Homo sapiens CIP29, CIP29 protein [Q567R9]

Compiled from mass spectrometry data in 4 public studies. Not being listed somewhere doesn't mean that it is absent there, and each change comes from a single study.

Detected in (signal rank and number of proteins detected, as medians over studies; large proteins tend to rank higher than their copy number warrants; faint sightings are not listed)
- NB4 cells; #670 of 6000 (1 study)
- UT-7 cells; #710 of 5900 (1 study)
- OCI-AML2 cells; #800 of 6100 (1 study)
- GAMG cells; #900 of 7400 (1 study)
- SIG-M5 cells; #810 of 5800 (1 study)
- RS4;11 cells; #810 of 5800 (1 study)
- HEL92.1.7 cells; #820 of 5800 (1 study)
- SET-2 cells; #830 of 5900 (1 study)
- OCI-AML3 cells; #860 of 6000 (1 study)
- OCI-AML5 cells; #870 of 5900 (1 study)
- EOL-1 cells; #870 of 5900 (1 study)
- SD-1 cells; #880 of 5700 (1 study)
- Kasumi-1 cells; #910 of 5900 (1 study)
- PL-21 cells; #900 of 5700 (1 study)
- ML-2 cells; #940 of 5800 (1 study)
- PLB-985 cells; #980 of 5900 (1 study)
- Mono-Mac-6 cells; #1100 of 6000 (1 study)
- ME-1 cells; #1100 of 5800 (1 study)
- TIG-3 cells; #1200 of 6700 (1 study)
- KG-1a cells; #1200 of 6000 (1 study)
- SKM-1 cells; #1300 of 6000 (1 study)
- MM6 cells; #1300 of 5900 (1 study)
- KG-1 cells; #1500 of 6000 (1 study)

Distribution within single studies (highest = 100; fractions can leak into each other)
- NB4 cells 100, UT-7 cells 93, HEL92.1.7 cells 81, OCI-AML2 cells 81, down to HL-60 cells 29

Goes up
- human Ff-I01 iPSCs differentiated into hepatocyte-like cells in 2D culture | day 7 of differentiation vs day 0 iPSCs | 1.4x (n=3)

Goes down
- human Ff-I01 iPSCs differentiated into hepatocyte-like cells in 2D culture | day 21 of differentiation vs day 0 iPSCs | 2x (n=3)